**cg5800 (ATP-dependent RNA helicase), Drosophila melanogaster [Q9VX34]**

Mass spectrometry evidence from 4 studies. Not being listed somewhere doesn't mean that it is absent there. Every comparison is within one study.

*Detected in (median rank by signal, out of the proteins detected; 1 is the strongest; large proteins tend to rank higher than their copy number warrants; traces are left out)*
larva	no. 1100 of 5000 (1 study)
prepupa	no. 1500 of 6900 (1 study)
S2R+ cells	no. 2300 of 4200 (1 study)

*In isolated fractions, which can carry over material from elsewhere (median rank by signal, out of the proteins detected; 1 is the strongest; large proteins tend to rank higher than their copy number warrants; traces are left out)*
L2-4 cells, final pellet	no. 470 of 3300 (1 study)

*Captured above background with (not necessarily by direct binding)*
formaldehyde crosslinked vs non-crosslinked, in oligo-dT polyA+ RNA pull-downs from Drosophila S2 cells: 4.9× (n=3)